== Znf185, Zinc finger protein 185, Mus musculus [Q62394] ==

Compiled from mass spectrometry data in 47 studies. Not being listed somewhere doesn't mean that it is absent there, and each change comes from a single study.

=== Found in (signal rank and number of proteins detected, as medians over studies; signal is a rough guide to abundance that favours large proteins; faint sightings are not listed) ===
  cornea — rank 410 of 1000 (2 studies, 290 to 530)
  mIMCD3 cells — rank 1200 of 5400 (1 study)
  paw skin — rank 1500 of 6900 (2 studies, 1400 to 1600)
  cornea (Mus musculus with Homo sapiens) — rank 570 of 830 (1 study)
  kidney glomerulus — rank 2000 of 8800 (1 study)
  glomeruli — rank 2200 of 9700 (1 study)
  MIN6 cells — rank 1300 of 3000 (1 study)
  glomerulus — rank 1800 of 6100 (3 studies, 1700 to 2500)
  lens — rank 1400 of 3100 (2 studies, 1100 to 1600)
  podocytes — rank 2200 of 5500 (2 studies, 800 to 3500)
  MEF cells — rank 2100 of 5100 (1 study)
  visceral adipose tissue — rank 2600 of 6300 (2 studies, 260 to 4900)
  mesangial cells — rank 1900 of 3500 (1 study)
  small cell lung cancer cells — rank 2700 of 5700 (1 study)
  epididymal white adipose tissue — rank 2700 of 4800 (3 studies, 2600 to 3000)
  brain endothelial cells — rank 2800 of 4900 (4 studies, 2100 to 3000)
  embryonic stem cells — rank 3500 of 7200 (3 studies, 2000 to 3700)
  kidney tubules — rank 3400 of 6100 (2 studies, 3300 to 3500)
  subcutaneous adipose tissue — rank 3500 of 6200 (2 studies, 2100 to 4800)
  lung fibroblasts — rank 3700 of 7100 (1 study)
  testis — rank 4500 of 8400 (1 study)
  subcutaneous white adipose tissue — rank 4300 of 6900 (2 studies, 3700 to 4900)
  lung — rank 4200 of 6300 (3 studies, 1900 to 5400)
  kidney — rank 4700 of 7800 (4 studies, 3200 to 6600)
  ovary — rank 5400 of 7900 (1 study)

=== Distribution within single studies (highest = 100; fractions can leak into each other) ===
  podocytes 100, mesangial cells 37
  paw skin 100
  septum 100, cerebellum 18, hippocampus 13

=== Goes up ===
  24 h of epiblast-like cell induction vs untreated — mouse embryonic stem cells (E14TG2a) differentiated towards epiblast-like cells — 2.3-fold (n=4)
  48 h of epiblast-like cell induction vs untreated — mouse embryonic stem cells (E14TG2a) differentiated towards epiblast-like cells — 2.4-fold (n=4)
  72 h of epiblast-like cell induction vs untreated — mouse embryonic stem cells (E14TG2a) differentiated towards epiblast-like cells — 3.3-fold (n=4)
  Lsd1 knockout vs wild type — mouse CCE embryonic stem cells — 1.5-fold (n=4)
  high-fat diet-induced obesity vs chow-fed control — inguinal white adipose tissue of adult male C57BL/6J mice — 4.8-fold (n=5)
  32 °C vs 37 °C, both in 350 mOsm/l medium — quiescent primary lung fibroblasts from mice, grown to confluence in culture — 1.8-fold (n=2)
  14-week-old vs 4-week-old females — sciatic nerve of C57BL/6J mice — 2.5-fold (n=3)

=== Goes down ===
  wild-type LSD1 rescue vs Lsd1 knockout — mouse CCE embryonic stem cells — 1.5-fold (n=4)
  zygotene vs leptotene spermatocytes — sorted male germ cells from mouse testis — quantified only in Leptotene (n=3)
  cold (5 °C) vs thermoneutral (30 °C), 3 weeks — subcutaneous white adipose tissue of male C57BL/6J mice — 1.9-fold (n=5)
  corneal abrasion (18 h) vs basal, in Pax6+/+ mice — tears of adult female mice — 1.9-fold (n=5)
  corneal abrasion (18 h) vs basal, in Pax6+/- mutant mice — tears of adult female mice — 2-fold (n=5)
  corneal abrasion (18 h) vs basal, in Pax6+/+ mice — tears of adult male mice — 2.1-fold (n=5)

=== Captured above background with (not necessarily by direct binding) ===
  Advillin-Cre TurboID vs Cre-negative control, both given biotin water — streptavidin pull-downs from plantar paw skin of adult mice fed biotin water — 2.1-fold (n=9)

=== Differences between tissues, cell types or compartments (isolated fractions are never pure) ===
  podocytes vs endothelial cells — Mus musculus — quantified only in podocyte (n=5)

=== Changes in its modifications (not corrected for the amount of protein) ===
  S18 phosphorylation (Q62394): dexamethasone vs untreated, both insulin-stimulated — mouse 3T3-L1 adipocytes differentiated in culture — 1.9-fold higher (n=4)
  S18 phosphorylation (Q62394): dexamethasone vs untreated, both unstimulated — mouse 3T3-L1 adipocytes differentiated in culture — 2.3-fold higher (n=4)
  S66 phosphorylation (Q62394): p38a deletion (4-hydroxytamoxifen) vs ethanol vehicle — mouse mammary tumour cells with a conditional p38a (Mapk14) allele, SILAC-labelled cultures, phosphopeptide-enriched — 1.6-fold higher (n=7)
  S73 phosphorylation (Q62394): 4OHT induction of cRAF-ErT2 (2 h) vs non-induced, both with DMSO — Erk1-knockout, Erk2-null mouse embryonic stem cells expressing analogue-sensitive Erk2 Q103A and inducible cRAF-ErT2 — 1.6-fold higher (n=3)